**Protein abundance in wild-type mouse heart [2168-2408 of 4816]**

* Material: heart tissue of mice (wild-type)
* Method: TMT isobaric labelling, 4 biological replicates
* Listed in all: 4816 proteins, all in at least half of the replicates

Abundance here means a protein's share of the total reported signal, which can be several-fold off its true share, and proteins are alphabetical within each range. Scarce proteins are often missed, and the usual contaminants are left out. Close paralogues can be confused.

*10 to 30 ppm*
gene name,name
Aak1,AP2-associated protein kinase 1
Aamdc,Mth938 domain-containing protein
Abi1,Abl interactor 1
Acot11,Acyl-coenzyme A thioesterase 11
Acta2/Actg2,"Actin, aortic smooth muscle"
Adck1,AarF domain-containing protein kinase 1
Agfg1,Arf-GAP domain and FG repeat-containing protein 1
Aip,AH receptor-interacting protein
Alad,Delta-aminolevulinic acid dehydratase
Anp32e,Acidic leucine-rich nuclear phosphoprotein 32 family member E
Ap3d1,AP-3 complex subunit delta-1
Apex1,DNA repair nuclease/redox regulator APEX1
Apoc2,Apolipoprotein C-II
Apoc3,Apolipoprotein C-III
Arl8b,ADP-ribosylation factor-like protein 8B
Aspn,Asporin
Atp6v0a1,V-type proton ATPase 116 kDa subunit a 1
Atp6v1d,V-type proton ATPase subunit D
Babam1,BRISC and BRCA1-A complex member 1
Bloc1s1,Biogenesis of lysosome-related organelles complex 1 subunit 1
Bola1,BolA-like protein 1
Bub3,Mitotic checkpoint protein BUB3
Camk1,Calcium/calmodulin-dependent protein kinase type 1
Carm1,Histone-arginine methyltransferase CARM1
Ccar2,Cell cycle and apoptosis regulator protein 2
Ccdc127,Coiled-coil domain-containing protein 127
Ccdc93,Coiled-coil domain-containing protein 93
Cd34,Hematopoietic progenitor cell antigen CD34
Cdc26,Anaphase-promoting complex subunit CDC26
Cdc5l,Cell division cycle 5-like protein
Cfap157,Cilia- and flagella-associated protein 157
Cisd2,CDGSH iron-sulfur domain-containing protein 2
Ckap5,Cytoskeleton-associated protein 5
Clasp1,CLIP-associating protein 1
Cmc2,COX assembly mitochondrial protein 2 homolog
Cmpk2,"UMP-CMP kinase 2, mitochondrial"
Cnn2,Calponin-2
Col1a2,Collagen alpha-2(I) chain
Commd3,COMM domain-containing protein 3
Comtd1,Catechol O-methyltransferase domain-containing protein 1
Copz1,Coatomer subunit zeta-1
Cox15,Heme A synthase COX15
Cpe,Carboxypeptidase E
Cpne3,Copine-3
Cpsf6,Cleavage and polyadenylation specificity factor subunit 6
Cr1l,Complement component receptor 1-like protein
Creld1,Protein disulfide isomerase Creld1
Crkl,Crk-like protein
Csl,Citrate synthase
Csnk1a1,Casein kinase I isoform alpha
Csnk2a2,Casein kinase II subunit alpha'
Cstb,Cystatin-B
Ctnnd1,Catenin delta-1
Ctsf,Cathepsin F
Cul4a,Cullin-4A
Cyrib,CYFIP-related Rac1 interactor B
Dctn4,Dynactin subunit 4
Dhrs7,Dehydrogenase/reductase SDR family member 7
Dhrs7b,Dehydrogenase/reductase SDR family member 7B
Dmac1,Distal membrane-arm assembly complex protein 1
Dpp9,Dipeptidyl peptidase 9
Dtd1,D-aminoacyl-tRNA deacylase 1
Ears2,"Nondiscriminating glutamyl-tRNA synthetase EARS2, mitochondrial"
Ehd3,EH domain-containing protein 3
Eif1/Eif1b,Eukaryotic translation initiation factor 1
Eif2b2,Translation initiation factor eIF2B subunit beta
Eif2b5,Translation initiation factor eIF2B subunit epsilon
Emc10,ER membrane protein complex subunit 10
Entpd2,Ectonucleoside triphosphate diphosphohydrolase 2
Epb41l1,Band 4.1-like protein 1
Eri3,ERI1 exoribonuclease 3
Esam,Endothelial cell-selective adhesion molecule
Etfrf1,Electron transfer flavoprotein regulatory factor 1
Ethe1,"Persulfide dioxygenase ETHE1, mitochondrial"
Fbll1,RNA 2'-O-methyltransferase FBLL1
Fcgrt,IgG receptor FcRn large subunit p51
Fgd5,"FYVE, RhoGEF and PH domain-containing protein 5"
Fkbp2,Peptidyl-prolyl cis-trans isomerase FKBP2
Fn3krp,Ketosamine-3-kinase
Fyco1,FYVE and coiled-coil domain-containing protein 1
Galk1,Galactokinase
Gatb,"Glutamyl-tRNA(Gln) amidotransferase subunit B, mitochondrial"
Gbp2,Guanylate-binding protein 2
Get4,Golgi to ER traffic protein 4 homolog
Gid8,Glucose-induced degradation protein 8 homolog
Gltp,Glycolipid transfer protein
Gna13,Guanine nucleotide-binding protein subunit alpha-13
Gorasp2,Golgi reassembly-stacking protein 2
Gpld1,Phosphatidylinositol-glycan-specific phospholipase D
Gpt,Alanine aminotransferase 1
Gtpbp1,GTP-binding protein 1
Guf1,"Translation factor Guf1, mitochondrial"
H1-1,Histone H1.1
H2-K1,"H-2 class I histocompatibility antigen, K-B alpha chain"
H2bu2/H2bc26,H2B.U histone 2
Hax1,HCLS1-associated protein X-1
Hexa,Beta-hexosaminidase subunit alpha
Hip1,Huntingtin-interacting protein 1
Homer1,Homer protein homolog 1
Hspb3,Heat shock protein beta-3
Igha,Ig alpha chain C region
Inppl1,"Phosphatidylinositol 3,4,5-trisphosphate 5-phosphatase 2"
Isg15,Ubiquitin-like protein ISG15
Ist1,IST1 homolog
Itga1,Integrin alpha-1
Itgav,Integrin alpha-V
Itgb5,Integrin beta-5
Itpa,Inosine triphosphate pyrophosphatase
Kctd12,BTB/POZ domain-containing protein KCTD12
Kif5a,Kinesin heavy chain isoform 5A
Klc2,Kinesin light chain 2
Kpna4,Importin subunit alpha-3
Lactb2,Endoribonuclease LACTB2
Lclat1,Lysocardiolipin acyltransferase 1
Ly6c1/Ly6c2,Lymphocyte antigen 6C1
Man2c1,Alpha-mannosidase 2C1
Map1lc3a,Microtubule-associated protein 1 light chain 3 alpha
Map2k4,Dual specificity mitogen-activated protein kinase kinase 4
Mat2b,Methionine adenosyltransferase 2 subunit beta
Mcu,"Calcium uniporter protein, mitochondrial"
Mfge8,Lactadherin
Mfn2,Mitofusin-2
Mia3,Transport and Golgi organization protein 1 homolog
Mob4,MOB-like protein phocein
Mrpl3,Large ribosomal subunit protein uL3m
Mrpl49,Large ribosomal subunit protein mL49
Mrpl57,Large ribosomal subunit protein mL63
Mt-Cyb,Cytochrome b
Mt3,Metallothionein-3
Mttp,Microsomal triglyceride transfer protein large subunit
Myef2,Myelin expression factor 2
Myh2,Myosin-2
Myo1d,Unconventional myosin-Id
Nae1,NEDD8-activating enzyme E1 regulatory subunit
Naga,Alpha-N-acetylgalactosaminidase
Ndrg1,Protein NDRG1
Ndrg4,Protein NDRG4
Ndufa1,NADH dehydrogenase [ubiquinone] 1 alpha subcomplex subunit 1
Necap1,Adaptin ear-binding coat-associated protein 1
Nqo2,Ribosyldihydronicotinamide dehydrogenase [quinone]
Nt5c1a,Cytosolic 5'-nucleotidase 1A
Nubpl,Iron-sulfur cluster transfer protein NUBPL
Nudcd3,NudC domain-containing protein 3
Nudt12,NAD-capped RNA hydrolase NUDT12
Obsl1,Obscurin-like protein 1
Oxsr1,Serine/threonine-protein kinase OSR1
Pam,Peptidyl-glycine alpha-amidating monooxygenase
Pbdc1,Protein PBDC1
Pcnp,PEST proteolytic signal-containing nuclear protein
Pcyt1a,Choline-phosphate cytidylyltransferase A
Pdcl3,Phosducin-like protein 3
Pdlim3,PDZ and LIM domain protein 3
Pea15,Astrocytic phosphoprotein PEA-15
Pecr,Peroxisomal trans-2-enoyl-CoA reductase
Pet100,"Protein PET100 homolog, mitochondrial"
Phka1,"Phosphorylase b kinase regulatory subunit alpha, skeletal muscle isoform"
Phospho1,Phosphoethanolamine/phosphocholine phosphatase
Pin1,Peptidyl-prolyl cis-trans isomerase NIMA-interacting 1
Pip4k2a,Phosphatidylinositol 5-phosphate 4-kinase type-2 alpha
Pir,Pirin
Plcb4,Phosphoinositide phospholipase C
Plcd1,"1-phosphatidylinositol 4,5-bisphosphate phosphodiesterase delta-1"
Plcg1,"1-phosphatidylinositol 4,5-bisphosphate phosphodiesterase gamma-1"
Plcg2,"1-phosphatidylinositol 4,5-bisphosphate phosphodiesterase gamma-2"
Pmm2,Phosphomannomutase 2
Pnpla8,Calcium-independent phospholipase A2-gamma
Ppm1f,Protein phosphatase 1F
Ppme1,Protein phosphatase methylesterase 1
Ppp6r3,Serine/threonine-protein phosphatase 6 regulatory subunit 3
Prkab2,5'-AMP-activated protein kinase subunit beta-2
Prkacb,cAMP-dependent protein kinase catalytic subunit beta
Psat1,Phosphoserine aminotransferase
Psme3,Proteasome activator complex subunit 3
Ptk2,Focal adhesion kinase 1
Ptrh2,"Peptidyl-tRNA hydrolase 2, mitochondrial"
Pxmp2,Peroxisomal membrane protein 2
Rab11fip5,Rab11 family-interacting protein 5
Rab8b,Ras-related protein Rab-8B
Rad23a,UV excision repair protein RAD23 homolog A
Rcc1,Regulator of chromosome condensation
Rilpl1,RILP-like protein 1
Rnf123,E3 ubiquitin-protein ligase RNF123
Rps26,Small ribosomal subunit protein eS26
Rps27l/Rps27,Small ribosomal subunit protein eS27-like
Rptor,Regulatory-associated protein of mTOR
RtcA,RNA 3'-terminal phosphate cyclase
Rufy3,Protein RUFY3
Sae1,SUMO-activating enzyme subunit 1
Safb,Scaffold attachment factor B1
Sar1b,Small COPII coat GTPase SAR1B
Sart3,"Spliceosome associated factor 3, U4/U6 recycling protein"
Scamp1,Secretory carrier-associated membrane protein 1
Scrn1,Secernin-1
Scrn3,Secernin-3
Sec11a,Signal peptidase complex catalytic subunit SEC11A
Septin6,Septin-6
Serpinb1a,Leukocyte elastase inhibitor A
Serpinf1,Pigment epithelium-derived factor
Sfxn3,Sideroflexin-3
Shmt1,"Serine hydroxymethyltransferase, cytosolic"
Smap,Small acidic protein
Smpd1,Sphingomyelin phosphodiesterase
Snap29,Synaptosomal-associated protein 29
Sncb,Beta-synuclein
Snrpa,U1 small nuclear ribonucleoprotein A
Spcs2,Signal peptidase complex subunit 2
Srsf2,Serine/arginine-rich splicing factor 2
Srsf4,Serine/arginine-rich splicing factor 4
Srsf6,Serine/arginine-rich splicing factor 6
Stab1,Stabilin-1
Stau1,Double-stranded RNA-binding protein Staufen homolog 1
Stx4,Syntaxin-4
Syne1,Nesprin-1
Synm,Synemin
Syp,Synaptophysin
Tars3,"Threonine--tRNA ligase 2, cytoplasmic"
Thrap3,Thyroid hormone receptor-associated protein 3
Timm21,Mitochondrial import inner membrane translocase subunit Tim21
Tmem126a,Transmembrane protein 126A
Tmem70,"Transmembrane protein 70, mitochondrial"
Tmod2,Tropomodulin-2
Tmx2,Thioredoxin-related transmembrane protein 2
Tnni3k,Serine/threonine-protein kinase TNNI3K
Tomm20,Mitochondrial import receptor subunit TOM20 homolog
Trappc5,Trafficking protein particle complex subunit 5
Trim55,Tripartite motif-containing 55
Ttc1,Tetratricopeptide repeat protein 1
Ttc38,Tetratricopeptide repeat protein 38
Twf1,Twinfilin-1
U2af1/U2af1l4,Splicing factor U2AF 35 kDa subunit
Ube2k,Ubiquitin-conjugating enzyme E2 K
Ufl1,E3 UFM1-protein ligase 1
Uqcc3,Ubiquinol-cytochrome-c reductase complex assembly factor 3
Usp10,Ubiquitin carboxyl-terminal hydrolase 10
Usp7,Ubiquitin carboxyl-terminal hydrolase 7
Utrn,Utrophin
Vps4a,Vacuolar protein sorting-associated protein 4A
Wipi1,WD repeat domain phosphoinositide-interacting protein 1
Xpnpep3,Xaa-Pro aminopeptidase 3
Yes1,Tyrosine-protein kinase Yes
Zmpste24,CAAX prenyl protease 1 homolog